DGKE (Diacylglycerol kinase) in Sus scrofa

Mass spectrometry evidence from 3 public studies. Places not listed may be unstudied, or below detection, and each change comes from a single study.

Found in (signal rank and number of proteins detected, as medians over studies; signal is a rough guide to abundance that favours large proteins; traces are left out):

  cerebral cortex [#2400 of 4600 (1 study)]
  pituitary gland [#3600 of 6400 (1 study)]
  pancreas [#4600 of 6900 (1 study)]